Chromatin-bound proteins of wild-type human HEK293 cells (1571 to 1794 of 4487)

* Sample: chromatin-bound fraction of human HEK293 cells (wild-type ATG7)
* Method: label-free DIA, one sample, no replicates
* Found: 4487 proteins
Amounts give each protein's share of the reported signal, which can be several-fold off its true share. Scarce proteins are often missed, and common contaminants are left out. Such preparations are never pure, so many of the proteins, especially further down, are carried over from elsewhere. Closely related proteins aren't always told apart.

EIF1AX (Eukaryotic translation initiation factor 1A, X-chromosomal): 42 ppm, known location: cytoplasm; POLA2 (DNA polymerase alpha subunit B): 42 ppm, known location: nucleus; CEP131 (Centrosomal protein of 131 kDa): 42 ppm, known location: cytoplasm and cytoskeleton; TFCP2L1 (Transcription factor CP2-like protein 1): 42 ppm, known location: nucleus; EIF2B3 (Translation initiation factor eIF2B subunit gamma): 42 ppm, known location: cytoplasm and cytosol; SVIL (Supervillin): 42 ppm, known location: cell membrane and cytoplasm; CCDC124 (Coiled-coil domain-containing protein 124): 42 ppm, known location: cytoplasm and cytoskeleton; WAC (WW domain-containing adapter protein with coiled-coil): 42 ppm, known location: nucleus; GK (Glycerol kinase): 42 ppm, known location: mitochondrion and nucleus; NDUFV1 (NADH dehydrogenase [ubiquinone] flavoprotein 1, mitochondrial): 42 ppm, known location: mitochondrion; NUFIP2 (FMR1-interacting protein NUFIP2): 42 ppm, known location: nucleus and cytoplasm; HSPA4L (Heat shock 70 kDa protein 4L): 42 ppm, known location: cytoplasm and nucleus; SFMBT1 (Scm-like with four MBT domains protein 1): 41 ppm, known location: nucleus; APTX (Aprataxin): 41 ppm, known location: nucleus and nucleoplasm; TRMT2A (tRNA (uracil-5-)-methyltransferase homolog A): 41 ppm, known location: cytoplasm and cytosol; ARHGAP11A (Rho GTPase-activating protein 11A): 41 ppm, known location: nucleus.
IGF2BP2 (Insulin-like growth factor 2 mRNA-binding protein 2): 41 ppm, known location: nucleus and cytoplasm; STUB1 (E3 ubiquitin-protein ligase CHIP): 41 ppm, known location: cytoplasm and nucleus; RRM1 (Ribonucleoside-diphosphate reductase large subunit): 41 ppm, known location: cytoplasm; UPF3B (Regulator of nonsense transcripts 3B): 41 ppm, known location: nucleus and cytoplasm; RBM7 (RNA-binding protein 7): 41 ppm, known location: nucleus and nucleoplasm; BRWD3 (Bromodomain and WD repeat-containing protein 3): 41 ppm; EIF3J (Eukaryotic translation initiation factor 3 subunit J): 41 ppm, known location: cytoplasm; JADE3 (Protein Jade-3): 41 ppm; GTF2H1 (General transcription factor IIH subunit 1): 41 ppm, known location: nucleus; TBP (TATA-box-binding protein): 41 ppm, known location: nucleus; STEEP1 (STING ER exit protein): 41 ppm, known location: cytoplasm and endoplasmic reticulum; USP36 (Ubiquitin carboxyl-terminal hydrolase 36): 41 ppm, known location: nucleus and nucleolus; POLR3B (DNA-directed RNA polymerase III subunit RPC2): 41 ppm, known location: nucleus and cytoplasm; CDKAL1 (Threonylcarbamoyladenosine tRNA methylthiotransferase): 41 ppm, known location: endoplasmic reticulum; CFL2 (Cofilin-2): 41 ppm, known location: nucleus and cytoplasm; ATP5MG (ATP synthase F(0) complex subunit g, mitochondrial): 41 ppm, known location: mitochondrion.
IPO7 (Importin-7): 41 ppm, known location: cytoplasm and nucleus; CHTF18 (Chromosome transmission fidelity protein 18 homolog): 41 ppm, known location: nucleus; FYN (Tyrosine-protein kinase Fyn): 40 ppm, known location: cytoplasm and nucleus; PRRC2C (Protein PRRC2C): 40 ppm, known location: cytoplasm and stress granule; MRPS22 (Small ribosomal subunit protein mS22): 40 ppm, known location: mitochondrion; MED8 (Mediator of RNA polymerase II transcription subunit 8): 40 ppm, known location: nucleus; MMS22L (Protein MMS22-like): 40 ppm, known location: nucleus and chromosome; METTL3 (N(6)-adenosine-methyltransferase catalytic subunit METTL3): 40 ppm, known location: nucleus and cytoplasm; NDUFB4 (NADH dehydrogenase [ubiquinone] 1 beta subcomplex subunit 4): 40 ppm, known location: mitochondrion; KPNA1 (Importin subunit alpha-5): 40 ppm, known location: cytoplasm and nucleus; HOXB9 (Homeobox protein Hox-B9): 40 ppm, known location: nucleus; ATP6V1A (V-type proton ATPase catalytic subunit A): 40 ppm, known location: cytoplasm and cytosol; TPM1 (Tropomyosin alpha-1 chain): 40 ppm, known location: cytoplasm and cytoskeleton; ACAD9 (Complex I assembly factor ACAD9, mitochondrial): 40 ppm, known location: mitochondrion; DRG1 (Developmentally-regulated GTP-binding protein 1): 40 ppm, known location: nucleus and cytoplasm; BRCA2 (Breast cancer type 2 susceptibility protein): 40 ppm, known location: nucleus and cytoplasm.
JUN (Transcription factor Jun): 40 ppm, known location: nucleus; SUPV3L1 (ATP-dependent RNA helicase SUPV3L1, mitochondrial): 40 ppm, known location: nucleus and mitochondrion; OCLN (Occludin): 39 ppm, known location: cell membrane and cell junction; MRPL22 (Large ribosomal subunit protein uL22m): 39 ppm, known location: mitochondrion; OTUD3 (OTU domain-containing protein 3): 39 ppm, known location: cytoplasm and nucleus; ITPRID2 (Protein ITPRID2): 39 ppm, known location: cytoplasm; CLSPN (Claspin): 39 ppm, known location: nucleus; ANK3 (Ankyrin-3): 39 ppm, known location: cytoplasm and cytoskeleton; FARP2 (FERM, ARHGEF and pleckstrin domain-containing protein 2): 39 ppm; ICE1 (Little elongation complex subunit 1): 39 ppm, known location: nucleus and cajal body; RRP7A (Ribosomal RNA-processing protein 7 homolog A): 39 ppm, known location: nucleus and nucleolus; ZBTB2 (Zinc finger and BTB domain-containing protein 2): 39 ppm, known location: nucleus; RPS27 (Small ribosomal subunit protein eS27): 39 ppm, known location: cytoplasm and nucleus; SDHA (Succinate dehydrogenase [ubiquinone] flavoprotein subunit, mitochondrial): 39 ppm, known location: mitochondrion; TAF6L (TAF6-like RNA polymerase II p300/CBP-associated factor-associated factor 65 kDa subunit 6L): 39 ppm, known location: nucleus; LUC7L (Putative RNA-binding protein Luc7-like 1): 39 ppm.
MPP2 (MAGUK p55 subfamily member 2): 39 ppm, known location: cytoplasm and cytoskeleton; CCNK (Cyclin-K): 39 ppm, known location: nucleus; CENPQ (Centromere protein Q): 38 ppm, known location: nucleus and chromosome; CEP350 (Centrosome-associated protein 350): 38 ppm, known location: cytoplasm and cytoskeleton; RAMAC (RNA guanine-N7 methyltransferase activating subunit): 38 ppm, known location: nucleus; FAR1 (Fatty acyl-CoA reductase 1): 38 ppm, known location: peroxisome; PIK3R2 (Phosphatidylinositol 3-kinase regulatory subunit beta): 38 ppm; NDUFA4 (Cytochrome c oxidase subunit NDUFA4): 38 ppm, known location: mitochondrion; CTCF (Transcriptional repressor CTCF): 38 ppm, known location: nucleus and nucleoplasm; ZHX1 (Zinc fingers and homeoboxes protein 1): 38 ppm, known location: nucleus; ITPR2 (Inositol 1,4,5-trisphosphate-gated calcium channel ITPR2): 38 ppm, known location: endoplasmic reticulum and cytoplasmic vesicle; ZEB2 (Zinc finger E-box-binding homeobox 2): 38 ppm, known location: nucleus and chromosome; ISG20L2 (Interferon-stimulated 20 kDa exonuclease-like 2): 38 ppm, known location: nucleus and nucleolus; PGRMC1 (Membrane-associated progesterone receptor component 1): 38 ppm, known location: microsome membrane and smooth endoplasmic reticulum membrane; AP2M1 (AP-2 complex subunit mu): 38 ppm, known location: cell membrane and membrane; TFAP4 (Transcription factor AP-4): 38 ppm, known location: nucleus.
MAU2 (MAU2 chromatid cohesion factor homolog): 38 ppm, known location: nucleus and nucleoplasm; PDAP1 (28 kDa heat- and acid-stable phosphoprotein): 38 ppm; MRPS7 (Small ribosomal subunit protein uS7m): 38 ppm, known location: mitochondrion; MED30 (Mediator of RNA polymerase II transcription subunit 30): 37 ppm, known location: nucleus; BABAM2 (BRISC and BRCA1-A complex member 2): 37 ppm, known location: cytoplasm and nucleus; ZZZ3 (ZZ-type zinc finger-containing protein 3): 37 ppm, known location: nucleus; YBX2 (Y-box-binding protein 2): 37 ppm, known location: cytoplasm and nucleus; YBX1 (Y-box-binding protein 1): 37 ppm, known location: cytoplasm and nucleus; YBX3 (Y-box-binding protein 3): 37 ppm, known location: cytoplasm and nucleus; EMC7 (Endoplasmic reticulum membrane protein complex subunit 7): 37 ppm, known location: endoplasmic reticulum; C19orf47 (Uncharacterized protein C19orf47): 37 ppm; MNAT1 (CDK-activating kinase assembly factor MAT1): 37 ppm, known location: nucleus; KLHL7 (Kelch-like protein 7): 37 ppm, known location: nucleus and cytoplasm; PYCR2 (Pyrroline-5-carboxylate reductase 2): 37 ppm, known location: cytoplasm and mitochondrion; TICRR (Treslin): 37 ppm, known location: nucleus; MLEC (Malectin): 37 ppm, known location: endoplasmic reticulum.
DAD1 (Dolichyl-diphosphooligosaccharide--protein glycosyltransferase subunit DAD1): 37 ppm, known location: endoplasmic reticulum; GRK6 (G protein-coupled receptor kinase 6): 37 ppm, known location: membrane; PSMD1 (26S proteasome non-ATPase regulatory subunit 1): 37 ppm; SIPA1L3 (Signal-induced proliferation-associated 1-like protein 3): 37 ppm, known location: apical cell membrane; CADM1 (Cell adhesion molecule 1): 37 ppm, known location: cell membrane and synapse; LSG1 (Large subunit GTPase 1 homolog): 37 ppm, known location: cytoplasm and endoplasmic reticulum; TRIM41 (E3 ubiquitin-protein ligase TRIM41): 37 ppm, known location: cytoplasm and nucleus; RAB35 (Ras-related protein Rab-35): 36 ppm, known location: cell membrane and membrane; MGST1 (Microsomal glutathione S-transferase 1): 36 ppm, known location: endoplasmic reticulum and mitochondrion; ANAPC10 (Anaphase-promoting complex subunit 10): 36 ppm; CUL1 (Cullin-1): 36 ppm; GPATCH1 (G patch domain-containing protein 1): 36 ppm; SUDS3 (Sin3 histone deacetylase corepressor complex component SDS3): 36 ppm, known location: nucleus; ITPR3 (Inositol 1,4,5-trisphosphate-gated calcium channel ITPR3): 36 ppm, known location: endoplasmic reticulum and cytoplasmic vesicle; OLA1 (Obg-like ATPase 1): 36 ppm, known location: cytoplasm and nucleus; RRP36 (Ribosomal RNA processing protein 36 homolog): 36 ppm, known location: nucleus and nucleolus.
GOLGA2 (Golgin subfamily A member 2): 36 ppm, known location: Golgi and endoplasmic reticulum; GAPDH (Glyceraldehyde-3-phosphate dehydrogenase): 36 ppm, known location: cytoplasm and cytosol; UBN1 (Ubinuclein-1): 36 ppm, known location: nucleus and nucleoplasm; CENPI (Centromere protein I): 36 ppm, known location: nucleus and chromosome; PTCD1 (Pentatricopeptide repeat-containing protein 1, mitochondrial): 36 ppm, known location: mitochondrion; KAT2A (Histone acetyltransferase KAT2A): 36 ppm, known location: nucleus and chromosome; SUV39H2 (Histone-lysine N-methyltransferase SUV39H2): 36 ppm, known location: nucleus and chromosome; FLYWCH1 (FLYWCH-type zinc finger-containing protein 1): 35 ppm, known location: nucleus and chromosome; RBMX2 (RNA-binding motif protein, X-linked 2): 35 ppm, known location: nucleus; RGPD3 (RanBP2-like and GRIP domain-containing protein 3): 35 ppm; RBM15B (Putative RNA-binding protein 15B): 35 ppm, known location: nucleus and nucleoplasm; ZNF598 (E3 ubiquitin-protein ligase ZNF598): 35 ppm, known location: cytoplasm and cytosol; NRF1 (Nuclear respiratory factor 1): 35 ppm, known location: nucleus; KRAS (GTPase KRas): 35 ppm, known location: cell membrane and endomembrane system; IMPDH2 (Inosine-5'-monophosphate dehydrogenase 2): 35 ppm, known location: cytoplasm and nucleus; MRPS9 (Small ribosomal subunit protein uS9m): 35 ppm, known location: mitochondrion.
SNAP23 (Synaptosomal-associated protein 23): 35 ppm, known location: cell membrane and synapse; PKP3 (Plakophilin-3): 35 ppm, known location: nucleus and cell junction; LSM14A (Protein LSM14 homolog A): 35 ppm, known location: cytoplasm and p-body; PNISR (Arginine/serine-rich protein PNISR): 35 ppm, known location: nucleus; NOSIP (Nitric oxide synthase-interacting protein): 35 ppm, known location: cytoplasm and nucleus; CXXC1 (CXXC-type zinc finger protein 1): 35 ppm, known location: nucleus; YJU2 (Splicing factor YJU2): 35 ppm, known location: nucleus; POU2F1 (POU domain, class 2, transcription factor 1): 35 ppm, known location: nucleus; WDR55 (WD repeat-containing protein 55): 35 ppm, known location: nucleus and nucleolus; DNAJC10 (DnaJ homolog subfamily C member 10): 35 ppm, known location: endoplasmic reticulum; CDC45 (Cell division control protein 45 homolog): 35 ppm, known location: nucleus and chromosome; CIR1 (Corepressor interacting with RBPJ 1): 35 ppm, known location: nucleus and cytoplasm; RBM42 (RNA-binding protein 42): 35 ppm, known location: nucleus and cytoplasm; PATJ (InaD-like protein): 34 ppm, known location: cell junction and tight junction; NSMCE2 (E3 SUMO-protein ligase NSE2): 34 ppm, known location: nucleus and chromosome; KIF18B (Kinesin-like protein KIF18B): 34 ppm, known location: nucleus and cytoplasm.
MOXD1 (DBH-like monooxygenase protein 1): 34 ppm, known location: endoplasmic reticulum; ALDH3A2 (Aldehyde dehydrogenase family 3 member A2): 34 ppm, known location: microsome membrane and endoplasmic reticulum; PRDM15 (PR domain zinc finger protein 15): 34 ppm, known location: nucleus; SERBP1 (SERPINE1 mRNA-binding protein 1): 34 ppm, known location: cytoplasm and nucleus; ERLIN1 (Erlin-1): 34 ppm, known location: endoplasmic reticulum; ATAD2B (ATPase family AAA domain-containing protein 2B): 34 ppm, known location: nucleus; SPOP (Speckle-type POZ protein): 34 ppm, known location: nucleus and cytoplasm; LARP4 (La-related protein 4): 34 ppm, known location: cytoplasm and stress granule; ZKSCAN8 (Zinc finger protein with KRAB and SCAN domains 8): 34 ppm, known location: nucleus; SEC11A (Signal peptidase complex catalytic subunit SEC11A): 34 ppm, known location: endoplasmic reticulum; POLRMT (DNA-directed RNA polymerase, mitochondrial): 34 ppm, known location: mitochondrion; POLE2 (DNA polymerase epsilon subunit 2): 34 ppm, known location: nucleus; SSU72 (RNA polymerase II subunit A C-terminal domain phosphatase SSU72): 34 ppm, known location: nucleus and cytoplasm; TSPYL1 (Testis-specific Y-encoded-like protein 1): 34 ppm, known location: nucleus and nucleolus; MRPS31 (Small ribosomal subunit protein mS31): 34 ppm, known location: mitochondrion; MPP1 (55 kDa erythrocyte membrane protein): 33 ppm, known location: cell membrane and cell projection.
RPP40 (Ribonuclease P protein subunit p40): 33 ppm, known location: nucleus and nucleolus; NELFE (Negative elongation factor E): 33 ppm, known location: nucleus and chromosome; NLRX1 (NLR family member X1): 33 ppm, known location: mitochondrion; FOXC1 (Forkhead box protein C1): 33 ppm, known location: nucleus; POLR3E (DNA-directed RNA polymerase III subunit RPC5): 33 ppm, known location: nucleus; GHITM (Growth hormone-inducible transmembrane protein): 33 ppm, known location: mitochondrion; TECR (Very-long-chain enoyl-CoA reductase): 33 ppm, known location: endoplasmic reticulum; PCGF6 (Polycomb group RING finger protein 6): 33 ppm, known location: nucleus; MTHFD1L (Monofunctional C1-tetrahydrofolate synthase, mitochondrial): 33 ppm, known location: mitochondrion; MYCBP (c-Myc-binding protein): 33 ppm, known location: cytoplasm and nucleus; PIAS2 (E3 SUMO-protein ligase PIAS2): 33 ppm, known location: nucleus and pml body; RPL11 (Large ribosomal subunit protein uL5): 33 ppm, known location: nucleus and nucleolus; MRPS26 (Small ribosomal subunit protein mS26): 33 ppm, known location: mitochondrion; ECT2 (Protein ECT2): 33 ppm, known location: nucleus and cytoplasm; MED26 (Mediator of RNA polymerase II transcription subunit 26): 33 ppm, known location: nucleus; MED10 (Mediator of RNA polymerase II transcription subunit 10): 33 ppm, known location: nucleus.
NDUFA12 (NADH dehydrogenase [ubiquinone] 1 alpha subcomplex subunit 12): 33 ppm, known location: mitochondrion; MSL2 (E3 ubiquitin-protein ligase MSL2): 33 ppm, known location: nucleus and chromosome; EBF3 (Transcription factor COE3): 33 ppm, known location: nucleus; SCAF8 (SR-related and CTD-associated factor 8): 33 ppm, known location: nucleus; KPNA4 (Importin subunit alpha-3): 33 ppm, known location: cytoplasm and nucleus; MBD1 (Methyl-CpG-binding domain protein 1): 33 ppm, known location: nucleus and chromosome; NDUFB8 (NADH dehydrogenase [ubiquinone] 1 beta subcomplex subunit 8, mitochondrial): 33 ppm, known location: mitochondrion; LRIF1 (Ligand-dependent nuclear receptor-interacting factor 1): 33 ppm, known location: chromosome and nucleus; HOXA13 (Homeobox protein Hox-A13): 33 ppm, known location: nucleus; MRPL45 (Large ribosomal subunit protein mL45): 33 ppm, known location: mitochondrion; TOPORS (E3 ubiquitin-protein ligase Topors): 32 ppm, known location: nucleus and pml body; CDK12 (Cyclin-dependent kinase 12): 32 ppm, known location: nucleus; ICE2 (Little elongation complex subunit 2): 32 ppm, known location: nucleus; ULBP3 (UL16-binding protein 3): 32 ppm, known location: cell membrane; MIB1 (E3 ubiquitin-protein ligase MIB1): 32 ppm, known location: cytoplasm and cytoskeleton; PIP5K1A (Phosphatidylinositol 4-phosphate 5-kinase type-1 alpha): 32 ppm, known location: cell membrane and cytoplasm.
CDK5RAP3 (CDK5 regulatory subunit-associated protein 3): 32 ppm, known location: endoplasmic reticulum and cytoplasm; RTF1 (RNA polymerase-associated protein RTF1 homolog): 32 ppm, known location: nucleus and nucleoplasm; VRK3 (Serine/threonine-protein kinase VRK3): 32 ppm, known location: nucleus and cytoplasm; BARD1 (BRCA1-associated RING domain protein 1): 32 ppm, known location: nucleus; PSMC3 (26S proteasome regulatory subunit 6A): 32 ppm, known location: cytoplasm and nucleus; SPCS2 (Signal peptidase complex subunit 2): 32 ppm, known location: endoplasmic reticulum; TMEM214 (Transmembrane protein 214): 32 ppm, known location: endoplasmic reticulum; IKBIP (Inhibitor of nuclear factor kappa-B kinase-interacting protein): 32 ppm, known location: endoplasmic reticulum; NFYC (Nuclear transcription factor Y subunit gamma): 32 ppm, known location: nucleus; ACTR8 (Actin-related protein 8): 32 ppm, known location: nucleus and chromosome; TFDP1 (Transcription factor Dp-1): 32 ppm, known location: nucleus and cytoplasm; SCD (Stearoyl-CoA desaturase): 32 ppm, known location: endoplasmic reticulum; PRDX6 (Peroxiredoxin-6): 32 ppm, known location: cytoplasm and lysosome; PLOD1 (Procollagen-lysine,2-oxoglutarate 5-dioxygenase 1): 32 ppm, known location: rough endoplasmic reticulum membrane; LMO7 (LIM domain only protein 7): 32 ppm; ATP5PF (ATP synthase peripheral stalk subunit F6, mitochondrial): 32 ppm, known location: mitochondrion.
SYNM (Synemin): 32 ppm, known location: cytoplasm and cytoskeleton; CD59 (CD59 glycoprotein): 31 ppm, known location: cell membrane and secreted; APOBEC3C (DNA dC->dU-editing enzyme APOBEC-3C): 31 ppm, known location: nucleus and cytoplasm; PRR3 (Proline-rich protein 3): 31 ppm; EPC1 (Enhancer of polycomb homolog 1): 31 ppm, known location: nucleus and cytoplasm; MRGBP (MRG/MORF4L-binding protein): 31 ppm, known location: nucleus; PACSIN3 (Protein kinase C and casein kinase substrate in neurons protein 3): 31 ppm, known location: cytoplasm and cell membrane; SGF29 (SAGA-associated factor 29): 31 ppm, known location: nucleus; HMMR (Hyaluronan mediated motility receptor): 31 ppm, known location: cell surface and cytoplasm; NDUFB9 (NADH dehydrogenase [ubiquinone] 1 beta subcomplex subunit 9): 31 ppm, known location: mitochondrion; PRR12 (Proline-rich protein 12): 31 ppm, known location: nucleus and postsynaptic density; FANCB (Fanconi anemia group B protein): 31 ppm, known location: nucleus; CEP192 (Centrosomal protein of 192 kDa): 31 ppm, known location: cytoplasm and cytoskeleton; MAP7D1 (MAP7 domain-containing protein 1): 31 ppm, known location: cytoplasm and cytoskeleton; RAB2A (Ras-related protein Rab-2A): 31 ppm, known location: endoplasmic reticulum and melanosome; ZGPAT (Zinc finger CCCH-type with G patch domain-containing protein): 31 ppm, known location: nucleus.